# Plasmodium falciparum PF3D7_1224900 (Splicing factor 3B subunit 6, putative) [Q8I5G8]

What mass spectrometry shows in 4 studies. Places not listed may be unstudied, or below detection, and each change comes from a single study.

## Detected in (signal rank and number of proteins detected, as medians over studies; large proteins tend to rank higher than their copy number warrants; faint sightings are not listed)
• asexual blood stage (Plasmodium falciparum with Homo sapiens)  rank 1300 of 5900 (1 study)
• cultured cells (Plasmodium falciparum with Homo sapiens)  rank 1300 of 2500 (1 study)
• cultured cells  rank 1700 of 3800 (2 studies, 1600 to 1700)
• gametocytes  rank 2500 of 4300 (1 study)